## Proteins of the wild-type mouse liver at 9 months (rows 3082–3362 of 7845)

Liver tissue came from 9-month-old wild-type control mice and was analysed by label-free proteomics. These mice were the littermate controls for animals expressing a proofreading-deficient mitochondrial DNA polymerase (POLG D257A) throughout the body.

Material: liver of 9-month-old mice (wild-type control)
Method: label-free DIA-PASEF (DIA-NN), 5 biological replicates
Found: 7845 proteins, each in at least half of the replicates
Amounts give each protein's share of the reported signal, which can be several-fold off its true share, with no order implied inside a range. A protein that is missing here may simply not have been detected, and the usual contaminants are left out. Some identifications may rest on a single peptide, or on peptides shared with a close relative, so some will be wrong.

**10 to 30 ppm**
{"Gene": "4930542C12Rik", "Protein name": "Uncharacterized protein"}
{"Gene": "Abcc9", "Protein name": "ATP-binding cassette sub-family C member 9"}
{"Gene": "Abraxas2", "Protein name": "BRISC complex subunit Abraxas 2"}
{"Gene": "Acot8", "Protein name": "Acyl-coenzyme A thioesterase 8"}
{"Gene": "Adap2", "Protein name": "Arf-GAP with dual PH domain-containing protein 2"}
{"Gene": "Adck1", "Protein name": "AarF domain-containing protein kinase 1"}
{"Gene": "Agfg1", "Protein name": "Arf-GAP domain and FG repeat-containing protein 1"}
{"Gene": "Agt", "Protein name": "Angiotensinogen"}
{"Gene": "Akap12", "Protein name": "A-kinase anchor protein 12"}
{"Gene": "Akap9", "Protein name": "A-kinase anchor protein 9"}
{"Gene": "Akr1c20", "Protein name": "Akr1c20 protein"}
{"Gene": "Aldh18a1", "Protein name": "Delta-1-pyrroline-5-carboxylate synthase"}
{"Gene": "Als2", "Protein name": "Alsin"}
{"Gene": "Amdhd2", "Protein name": "N-acetylglucosamine-6-phosphate deacetylase"}
{"Gene": "Amer2", "Protein name": "APC membrane recruitment protein 2"}
{"Gene": "Ank2", "Protein name": "Ankyrin-2"}
{"Gene": "Ankrd17", "Protein name": "Ankyrin repeat domain-containing protein 17"}
{"Gene": "Ap3s1", "Protein name": "AP-3 complex subunit sigma-1"}
{"Gene": "Arhgap35", "Protein name": "Rho GTPase-activating protein 35"}
{"Gene": "Arhgef2", "Protein name": "Rho guanine nucleotide exchange factor 2"}
{"Gene": "Arid1a", "Protein name": "AT-rich interactive domain-containing protein 1A"}
{"Gene": "Arsg", "Protein name": "Arylsulfatase G"}
{"Gene": "Asap1", "Protein name": "Arf-GAP with SH3 domain, ANK repeat and PH domain-containing protein 1"}
{"Gene": "Aspa", "Protein name": "Aspartoacylase"}
{"Gene": "Atp5mf", "Protein name": "ATP synthase F(0) complex subunit f, mitochondrial"}
{"Gene": "B4galnt1", "Protein name": "Beta-1,4 N-acetylgalactosaminyltransferase 1"}
{"Gene": "Bles03", "Protein name": "UPF0696 protein C11orf68 homolog"}
{"Gene": "Bri3bp", "Protein name": "BRI3-binding protein"}
{"Gene": "C6", "Protein name": "Complement component C6"}
{"Gene": "Capg", "Protein name": "Macrophage-capping protein"}
{"Gene": "Casp7", "Protein name": "Caspase-7"}
{"Gene": "Ccdc51", "Protein name": "Mitochondrial potassium channel"}
{"Gene": "Cd82", "Protein name": "CD82 antigen"}
{"Gene": "Cdk11b", "Protein name": "Cyclin-dependent kinase 11B"}
{"Gene": "Cdkn2aip", "Protein name": "CDKN2A-interacting protein"}
{"Gene": "Cfdp1", "Protein name": "Craniofacial development protein 1"}
{"Gene": "Chac2", "Protein name": "Putative glutathione-specific gamma-glutamylcyclotransferase 2"}
{"Gene": "Cherp", "Protein name": "Calcium homeostasis endoplasmic reticulum protein"}
{"Gene": "Chmp4b", "Protein name": "Charged multivesicular body protein 4b"}
{"Gene": "Ciao3", "Protein name": "Cytosolic iron-sulfur assembly component 3"}
{"Gene": "Ciapin1", "Protein name": "Anamorsin"}
{"Gene": "Clec4g", "Protein name": "C-type lectin domain family 4 member G"}
{"Gene": "Cnbp", "Protein name": "CCHC-type zinc finger nucleic acid binding protein"}
{"Gene": "Cnp", "Protein name": "2',3'-cyclic-nucleotide 3'-phosphodiesterase"}
{"Gene": "Cnrip1", "Protein name": "CB1 cannabinoid receptor-interacting protein 1"}
{"Gene": "Cox15", "Protein name": "Heme A synthase COX15"}
{"Gene": "Cpsf3", "Protein name": "Cleavage and polyadenylation specificity factor subunit 3"}
{"Gene": "Cr1l", "Protein name": "Complement component receptor 1-like protein"}
{"Gene": "Ctps1", "Protein name": "CTP synthase 1"}
{"Gene": "Cuta", "Protein name": "Protein CutA"}
{"Gene": "Dars2", "Protein name": "Aspartate--tRNA ligase, mitochondrial"}
{"Gene": "Dctn3", "Protein name": "Dynactin subunit 3"}
{"Gene": "Ddah2", "Protein name": "Putative hydrolase DDAH2"}
{"Gene": "Ddx39a", "Protein name": "ATP-dependent RNA helicase DDX39A"}
{"Gene": "Diaph2", "Protein name": "Protein diaphanous homolog 2"}
{"Gene": "Dmac2l", "Protein name": "ATP synthase subunit s, mitochondrial"}
{"Gene": "Dnah7b", "Protein name": "Dynein, axonemal, heavy chain 7B"}
{"Gene": "Dnajc8", "Protein name": "DnaJ homolog subfamily C member 8"}
{"Gene": "Dnph1", "Protein name": "5-hydroxymethyl-dUMP N-hydrolase"}
{"Gene": "Dock1", "Protein name": "Dedicator of cytokinesis protein 1"}
{"Gene": "Dpy19l1", "Protein name": "Protein C-mannosyl-transferase DPY19L1"}
{"Gene": "Dtna", "Protein name": "Dystrobrevin alpha"}
{"Gene": "Dtymk", "Protein name": "Thymidylate kinase"}
{"Gene": "Dync1li2", "Protein name": "Cytoplasmic dynein 1 light intermediate chain 2"}
{"Gene": "Ehbp1l1", "Protein name": "EH domain-binding protein 1-like protein 1"}
{"Gene": "Eif2ak1", "Protein name": "Eukaryotic translation initiation factor 2-alpha kinase 1"}
{"Gene": "Eif2ak2", "Protein name": "Interferon-induced, double-stranded RNA-activated protein kinase"}
{"Gene": "Eif2b3", "Protein name": "Translation initiation factor eIF2B subunit gamma"}
{"Gene": "Eif2d", "Protein name": "Eukaryotic translation initiation factor 2D"}
{"Gene": "Elmo1", "Protein name": "Engulfment and cell motility protein 1"}
{"Gene": "Eng", "Protein name": "Endoglin"}
{"Gene": "Engase", "Protein name": "Cytosolic endo-beta-N-acetylglucosaminidase"}
{"Gene": "env", "Protein name": "Envelope polyprotein"}
{"Gene": "Erg28", "Protein name": "Ergosterol biosynthetic protein 28 homolog"}
{"Gene": "Erh", "Protein name": "Enhancer of rudimentary homolog"}
{"Gene": "Exoc1", "Protein name": "Exocyst complex component 1"}
{"Gene": "Exoc5", "Protein name": "Exocyst complex component 5"}
{"Gene": "Exoc8", "Protein name": "Exocyst complex component 8"}
{"Gene": "F9", "Protein name": "Coagulation factor IX"}
{"Gene": "Fam114a1", "Protein name": "Protein Noxp20"}
{"Gene": "Fam83h", "Protein name": "Protein FAM83H"}
{"Gene": "Fam98c", "Protein name": "Family with sequence similarity 98, member C"}
{"Gene": "Fgf1", "Protein name": "Fibroblast growth factor 1"}
{"Gene": "Fhod1", "Protein name": "FH1/FH2 domain-containing protein 1"}
{"Gene": "Fkbp15", "Protein name": "FK506-binding protein 15"}
{"Gene": "Gabarapl1", "Protein name": "Gamma-aminobutyric acid receptor-associated protein-like 1"}
{"Gene": "Galnt2", "Protein name": "Polypeptide N-acetylgalactosaminyltransferase 2"}
{"Gene": "Ganc", "Protein name": "Neutral alpha-glucosidase C"}
{"Gene": "Gbp7", "Protein name": "Guanylate-binding protein 7"}
{"Gene": "Gmfb", "Protein name": "Glia maturation factor beta"}
{"Gene": "Gmpr", "Protein name": "GMP reductase 1"}
{"Gene": "Gng5", "Protein name": "Guanine nucleotide-binding protein G(I)/G(S)/G(O) subunit gamma-5"}
{"Gene": "Gpcpd1", "Protein name": "Glycerophosphocholine phosphodiesterase GPCPD1"}
{"Gene": "Grb14", "Protein name": "Growth factor receptor-bound protein 14"}
{"Gene": "Grk2", "Protein name": "Beta-adrenergic receptor kinase 1"}
{"Gene": "Gucy1a1", "Protein name": "Guanylate cyclase soluble subunit alpha-1"}
{"Gene": "Gys1", "Protein name": "Glycogen [starch] synthase, muscle"}
{"Gene": "Habp4", "Protein name": "Intracellular hyaluronan-binding protein 4"}
{"Gene": "Hars2", "Protein name": "Histidine--tRNA ligase, mitochondrial"}
{"Gene": "Hk3", "Protein name": "Hexokinase-3"}
{"Gene": "Hspa14", "Protein name": "Heat shock 70 kDa protein 14"}
{"Gene": "Hspa2", "Protein name": "Heat shock-related 70 kDa protein 2"}
{"Gene": "Htatsf1", "Protein name": "17S U2 SnRNP complex component HTATSF1"}
{"Gene": "Idnk", "Protein name": "Probable gluconokinase"}
{"Gene": "Ifi204", "Protein name": "Interferon-activable protein 204"}
{"Gene": "Il16", "Protein name": "Pro-interleukin-16"}
{"Gene": "Ilvbl", "Protein name": "2-hydroxyacyl-CoA lyase 2"}
{"Gene": "Inf2", "Protein name": "Inverted formin-2"}
{"Gene": "Inpp5b", "Protein name": "Type II inositol 1,4,5-trisphosphate 5-phosphatase"}
{"Gene": "Inpp5d", "Protein name": "Phosphatidylinositol 3,4,5-trisphosphate 5-phosphatase 1"}
{"Gene": "Inppl1", "Protein name": "Phosphatidylinositol 3,4,5-trisphosphate 5-phosphatase 2"}
{"Gene": "Ints3", "Protein name": "Integrator complex subunit 3"}
{"Gene": "Ipo11", "Protein name": "Importin-11"}
{"Gene": "Ipo4", "Protein name": "Importin-4"}
{"Gene": "Iqsec1", "Protein name": "IQ motif and SEC7 domain-containing protein 1"}
{"Gene": "Ist1", "Protein name": "IST1 homolog"}
{"Gene": "Isyna1", "Protein name": "Inositol-3-phosphate synthase 1"}
{"Gene": "Itch", "Protein name": "E3 ubiquitin-protein ligase Itchy"}
{"Gene": "Itga6", "Protein name": "Integrin alpha-6"}
{"Gene": "Ivns1abp", "Protein name": "Influenza virus NS1A-binding protein homolog"}
{"Gene": "Kif21a", "Protein name": "Kinesin-like protein KIF21A"}
{"Gene": "Kif2a", "Protein name": "Kinesin-like protein KIF2A"}
{"Gene": "Lcmt1", "Protein name": "Leucine carboxyl methyltransferase 1"}
{"Gene": "Letmd1", "Protein name": "LETM1 domain-containing protein 1"}
{"Gene": "Lifr", "Protein name": "Leukemia inhibitory factor receptor"}
{"Gene": "Llgl2", "Protein name": "LLGL scribble cell polarity complex component 2"}
{"Gene": "Lmcd1", "Protein name": "LIM and cysteine-rich domains protein 1"}
{"Gene": "Lmf2", "Protein name": "Lipase maturation factor 2"}
{"Gene": "Lrrfip2", "Protein name": "Leucine-rich repeat flightless-interacting protein 2"}
{"Gene": "Lsm8", "Protein name": "U6 snRNA-associated Sm-like protein LSm8"}
{"Gene": "Luc7l", "Protein name": "Putative RNA-binding protein Luc7-like 1"}
{"Gene": "Lzic", "Protein name": "Protein LZIC"}
{"Gene": "Map2k3", "Protein name": "Dual specificity mitogen-activated protein kinase kinase 3"}
{"Gene": "Mapkapk2", "Protein name": "MAP kinase-activated protein kinase 2"}
{"Gene": "Mapt", "Protein name": "Microtubule-associated protein tau"}
{"Gene": "Masp2", "Protein name": "Mannan-binding lectin serine protease 2"}
{"Gene": "Mdp1", "Protein name": "Magnesium-dependent phosphatase 1"}
{"Gene": "Mgam", "Protein name": "Sucrase-isomaltase, intestinal"}
{"Gene": "Micos13", "Protein name": "MICOS complex subunit MIC13"}
{"Gene": "Mien1", "Protein name": "Migration and invasion enhancer 1"}
{"Gene": "Mindy1", "Protein name": "Ubiquitin carboxyl-terminal hydrolase MINDY-1"}
{"Gene": "Mink1", "Protein name": "Misshapen-like kinase 1"}
{"Gene": "Mme", "Protein name": "Neprilysin"}
{"Gene": "Mndal", "Protein name": "Myeloid cell nuclear differentiation antigen-like protein"}
{"Gene": "Mpo", "Protein name": "Myeloperoxidase"}
{"Gene": "Mrpl11", "Protein name": "Large ribosomal subunit protein uL11m"}
{"Gene": "Mrpl23", "Protein name": "Large ribosomal subunit protein uL23m"}
{"Gene": "Mrpl53", "Protein name": "Large ribosomal subunit protein mL53"}
{"Gene": "Mrps18b", "Protein name": "Small ribosomal subunit protein mS40"}
{"Gene": "Mrps24", "Protein name": "Small ribosomal subunit protein uS3m"}
{"Gene": "Mrps25", "Protein name": "Small ribosomal subunit protein mS25"}
{"Gene": "Mrps28", "Protein name": "Small ribosomal subunit protein bS1m"}
{"Gene": "Mrto4", "Protein name": "mRNA turnover protein 4 homolog"}
{"Gene": "Mthfd1l", "Protein name": "Monofunctional C1-tetrahydrofolate synthase, mitochondrial"}
{"Gene": "Mtr", "Protein name": "Methionine synthase"}
{"Gene": "Mylk3", "Protein name": "Myosin light chain kinase 3"}
{"Gene": "Myof", "Protein name": "Myoferlin"}
{"Gene": "Naa10", "Protein name": "N-alpha-acetyltransferase 10"}
{"Gene": "Naa35", "Protein name": "N-alpha-acetyltransferase 35, NatC auxiliary subunit"}
{"Gene": "Naaladl2", "Protein name": "N-acetylated alpha-linked acidic dipeptidase-like 2"}
{"Gene": "Ncapd2", "Protein name": "Condensin complex subunit 1"}
{"Gene": "Ndrg1", "Protein name": "Protein NDRG1"}
{"Gene": "Ndufaf3", "Protein name": "NADH dehydrogenase [ubiquinone] 1 alpha subcomplex assembly factor 3"}
{"Gene": "Ndufb2", "Protein name": "NADH dehydrogenase [ubiquinone] 1 beta subcomplex subunit 2, mitochondrial"}
{"Gene": "Nek9", "Protein name": "Serine/threonine-protein kinase Nek9"}
{"Gene": "Ngp", "Protein name": "Neutrophilic granule protein"}
{"Gene": "Nop2", "Protein name": "28S rRNA (cytosine-C(5))-methyltransferase"}
{"Gene": "Nt5e", "Protein name": "5'-nucleotidase"}
{"Gene": "Nudt16l1", "Protein name": "Tudor-interacting repair regulator protein"}
{"Gene": "Opa3", "Protein name": "Optic atrophy 3 protein homolog"}
{"Gene": "Otud4", "Protein name": "OTU domain-containing protein 4"}
{"Gene": "Pabpn1", "Protein name": "Polyadenylate-binding protein 2"}
{"Gene": "Pank4", "Protein name": "4'-phosphopantetheine phosphatase"}
{"Gene": "Parn", "Protein name": "Poly(A)-specific ribonuclease PARN"}
{"Gene": "Parp14", "Protein name": "Protein mono-ADP-ribosyltransferase PARP14"}
{"Gene": "Pde12", "Protein name": "2',5'-phosphodiesterase 12"}
{"Gene": "Pelo", "Protein name": "Protein pelota homolog"}
{"Gene": "Pgam5", "Protein name": "Serine/threonine-protein phosphatase PGAM5, mitochondrial"}
{"Gene": "Pgap1", "Protein name": "GPI inositol-deacylase"}
{"Gene": "Phactr4", "Protein name": "Phosphatase and actin regulator 4"}
{"Gene": "Pik3r1", "Protein name": "Phosphatidylinositol 3-kinase regulatory subunit alpha"}
{"Gene": "Pisd", "Protein name": "Phosphatidylserine decarboxylase proenzyme, mitochondrial"}
{"Gene": "Plin5", "Protein name": "Perilipin-5"}
{"Gene": "Ppil1", "Protein name": "Peptidyl-prolyl cis-trans isomerase-like 1"}
{"Gene": "Ppp2r5c", "Protein name": "Serine/threonine-protein phosphatase 2A 56 kDa regulatory subunit gamma isoform"}
{"Gene": "Ppp2r5e", "Protein name": "Serine/threonine-protein phosphatase 2A 56 kDa regulatory subunit epsilon isoform"}
{"Gene": "Ppp4c", "Protein name": "Serine/threonine-protein phosphatase 4 catalytic subunit"}
{"Gene": "Prkdc", "Protein name": "DNA-dependent protein kinase catalytic subunit"}
{"Gene": "Prpf40a", "Protein name": "Pre-mRNA-processing factor 40 homolog A"}
{"Gene": "Psmb9", "Protein name": "Proteasome subunit beta type-9"}
{"Gene": "Ptpn9", "Protein name": "Tyrosine-protein phosphatase non-receptor type 9"}
{"Gene": "Ptprj", "Protein name": "Receptor-type tyrosine-protein phosphatase eta"}
{"Gene": "Ptrh2", "Protein name": "Peptidyl-tRNA hydrolase 2, mitochondrial"}
{"Gene": "Rab35", "Protein name": "Ras-related protein Rab-35"}
{"Gene": "Rabep2", "Protein name": "Rab GTPase-binding effector protein 2"}
{"Gene": "Rabgap1l", "Protein name": "Rab GTPase-activating protein 1-like"}
{"Gene": "Rabif", "Protein name": "Guanine nucleotide exchange factor MSS4"}
{"Gene": "Rap2c", "Protein name": "Ras-related protein Rap-2c"}
{"Gene": "Raver1", "Protein name": "Ribonucleoprotein PTB-binding 1"}
{"Gene": "Rbm10", "Protein name": "RNA-binding protein 10"}
{"Gene": "Rbm15", "Protein name": "RNA-binding protein 15"}
{"Gene": "Rbm17", "Protein name": "Splicing factor 45"}
{"Gene": "Rbpms2", "Protein name": "RNA-binding protein with multiple splicing 2"}
{"Gene": "Rce1", "Protein name": "CAAX prenyl protease 2"}
{"Gene": "Rcn1", "Protein name": "Reticulocalbin-1"}
{"Gene": "Rdh10", "Protein name": "Retinol dehydrogenase 10"}
{"Gene": "Rdh9", "Protein name": "Cis-retinol/androgen dehydrogenase type 3"}
{"Gene": "Rex1bd", "Protein name": "Required for excision 1-B domain-containing protein"}
{"Gene": "Rfk", "Protein name": "Riboflavin kinase"}
{"Gene": "Rilp", "Protein name": "Rab-interacting lysosomal protein"}
{"Gene": "Rnf181", "Protein name": "E3 ubiquitin-protein ligase RNF181"}
{"Gene": "Rpa1", "Protein name": "Replication protein A 70 kDa DNA-binding subunit"}
{"Gene": "Rpl37a", "Protein name": "Large ribosomal subunit protein eL43"}
{"Gene": "Rps6ka1", "Protein name": "Ribosomal protein S6 kinase alpha-1"}
{"Gene": "Rrm1", "Protein name": "Ribonucleoside-diphosphate reductase large subunit"}
{"Gene": "Rufy3", "Protein name": "Protein RUFY3"}
{"Gene": "S100a6", "Protein name": "Protein S100-A6"}
{"Gene": "Scfd2", "Protein name": "Sec1 family domain-containing protein 2"}
{"Gene": "Sdhaf4", "Protein name": "Succinate dehydrogenase assembly factor 4, mitochondrial"}
{"Gene": "Selenof", "Protein name": "Selenoprotein F"}
{"Gene": "Selenop", "Protein name": "Selenoprotein P"}
{"Gene": "Sh3gl1", "Protein name": "Endophilin-A2"}
{"Gene": "Sigirr", "Protein name": "Single Ig IL-1-related receptor"}
{"Gene": "Sin3a", "Protein name": "Paired amphipathic helix protein Sin3a"}
{"Gene": "Skt", "Protein name": "Sickle tail protein"}
{"Gene": "Slc6a12", "Protein name": "Sodium- and chloride-dependent betaine transporter"}
{"Gene": "Sltm", "Protein name": "SAFB-like transcription modulator"}
{"Gene": "Smarcd2", "Protein name": "SWI/SNF-related matrix-associated actin-dependent regulator of chromatin subfamily D member 2"}
{"Gene": "Snap47", "Protein name": "Synaptosomal-associated protein 47"}
{"Gene": "Snca", "Protein name": "Alpha-synuclein"}
{"Gene": "Snrpe", "Protein name": "Small nuclear ribonucleoprotein E"}
{"Gene": "Snta1", "Protein name": "Alpha-1-syntrophin"}
{"Gene": "Snx12", "Protein name": "Sorting nexin-12"}
{"Gene": "Sod3", "Protein name": "Extracellular superoxide dismutase [Cu-Zn]"}
{"Gene": "Spart", "Protein name": "Spartin"}
{"Gene": "Sphk2", "Protein name": "Sphingosine kinase 2"}
{"Gene": "Srgap2", "Protein name": "SLIT-ROBO Rho GTPase-activating protein 2"}
{"Gene": "Srp9", "Protein name": "Signal recognition particle 9 kDa protein"}
{"Gene": "Srrm1", "Protein name": "Serine/arginine repetitive matrix protein 1"}
{"Gene": "Srsf11", "Protein name": "Serine and arginine-rich splicing factor 11"}
{"Gene": "St3gal1", "Protein name": "CMP-N-acetylneuraminate-beta-galactosamide-alpha-2,3-sialyltransferase 1"}
{"Gene": "Stag2", "Protein name": "Cohesin subunit SA-2"}
{"Gene": "Stx12", "Protein name": "Syntaxin-12"}
{"Gene": "Stx8", "Protein name": "Syntaxin-8"}
{"Gene": "Sub1", "Protein name": "Activated RNA polymerase II transcriptional coactivator p15"}
{"Gene": "Surf1", "Protein name": "Surfeit locus protein 1"}
{"Gene": "Susd2", "Protein name": "Sushi domain-containing protein 2"}
{"Gene": "Sympk", "Protein name": "Symplekin"}
{"Gene": "Synpo", "Protein name": "Synaptopodin"}
{"Gene": "Syvn1", "Protein name": "E3 ubiquitin-protein ligase synoviolin"}
{"Gene": "Taf6l", "Protein name": "TAF6-like RNA polymerase II p300/CBP-associated factor-associated factor 65 kDa subunit 6L"}
{"Gene": "Tbc1d17", "Protein name": "TBC1 domain family member 17"}
{"Gene": "Tbc1d8b", "Protein name": "TBC1 domain family member 8B"}
{"Gene": "Tex2", "Protein name": "Testis-expressed protein 2"}
{"Gene": "Tfip11", "Protein name": "Tuftelin-interacting protein 11"}
{"Gene": "Thoc1", "Protein name": "THO complex subunit 1"}
{"Gene": "Thumpd1", "Protein name": "THUMP domain-containing protein 1"}
{"Gene": "Timm9", "Protein name": "Mitochondrial import inner membrane translocase subunit Tim9"}
{"Gene": "Tjp3", "Protein name": "Tight junction protein ZO-3"}
{"Gene": "Tm9sf1", "Protein name": "Transmembrane 9 superfamily member 1"}
{"Gene": "Tomm22", "Protein name": "Mitochondrial import receptor subunit TOM22 homolog"}
{"Gene": "Trappc12", "Protein name": "Trafficking protein particle complex subunit 12"}
{"Gene": "Trim14", "Protein name": "Tripartite motif-containing protein 14"}
{"Gene": "Trmt10c", "Protein name": "tRNA methyltransferase 10 homolog C"}
{"Gene": "Ttc39b", "Protein name": "Tetratricopeptide repeat protein 39B"}
{"Gene": "Txndc15", "Protein name": "Thioredoxin domain-containing protein 15"}
{"Gene": "Uba3", "Protein name": "NEDD8-activating enzyme E1 catalytic subunit"}
{"Gene": "Uba5", "Protein name": "Ubiquitin-like modifier-activating enzyme 5"}
{"Gene": "Ubr2", "Protein name": "E3 ubiquitin-protein ligase UBR2"}
{"Gene": "Vasp", "Protein name": "Vasodilator-stimulated phosphoprotein"}
{"Gene": "Vav2", "Protein name": "Guanine nucleotide exchange factor VAV2"}
{"Gene": "Vbp1", "Protein name": "Prefoldin subunit 3"}
{"Gene": "Vps18", "Protein name": "Vacuolar protein sorting-associated protein 18 homolog"}
{"Gene": "Vps33a", "Protein name": "Vacuolar protein sorting-associated protein 33A"}
{"Gene": "Wbp2", "Protein name": "WW domain-binding protein 2"}
{"Gene": "Wdr91", "Protein name": "WD repeat-containing protein 91"}
{"Gene": "Xirp1", "Protein name": "Xin actin-binding repeat-containing protein 1"}
{"Gene": "Xpnpep3", "Protein name": "Xaa-Pro aminopeptidase 3"}
{"Gene": "Xrn1", "Protein name": "5'-3' exoribonuclease 1"}
{"Gene": "Zc3h11a", "Protein name": "Zinc finger CCCH domain-containing protein 11A"}
{"Gene": "Znf326", "Protein name": "DBIRD complex subunit ZNF326"}